ADPRHL2 – Poly(ADP-ribose) glycohydrolase ARH3, Homo sapiens

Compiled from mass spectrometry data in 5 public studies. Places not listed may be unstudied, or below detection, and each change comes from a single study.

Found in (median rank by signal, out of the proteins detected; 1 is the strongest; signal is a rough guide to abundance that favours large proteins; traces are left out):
HGEK-16 gingival keratinocytes (Homo sapiens with Aggregatibacter actinomycetemcomitans) — no. 1200 of 3300 (1 study)
HGEK-16 gingival keratinocytes (Homo sapiens with Aggregatibacter aphrophilus) — no. 1200 of 3300 (1 study)
HGEK-16 gingival keratinocytes — no. 1400 of 3100 (1 study)
HGEK-16 gingival keratinocytes (Homo sapiens with Aggregatibacter aphrophilus with Aggregatibacter actinomycetemcomitans) — no. 1500 of 3300 (1 study)
iris — no. 1700 of 2800 (1 study)
brain microvascular endothelial cells — no. 2300 of 4400 (2 studies, 2200 to 2400)
NALM-6 cells — no. 3900 of 8100 (1 study)
K562 cells — no. 3900 of 8100 (1 study)

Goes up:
immortalized human gingival keratinocyte HGEK-16 cells | HK83 Δtle5 Δglh vs wild-type HK83, both with A. actinomycetemcomitans JP2 | 1.6x (n=6)